**Pseudomonas putida Non-homologous end joining protein Ku (ku)**

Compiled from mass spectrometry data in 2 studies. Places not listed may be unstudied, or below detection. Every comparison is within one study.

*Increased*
- Pseudomonas putida KT2440 engineered strain 2595 | 48 h vs 8 h in tubes | quantified only in tube 48 h (n=3)
- Pseudomonas putida KT2440 cells | 0.5 uM PQQ vs DMSO, start-phase culture | 1.7× (n=4)
- Pseudomonas putida KT2440 cells | 50 uM PQQ vs DMSO, start-phase culture | 1.6× (n=4)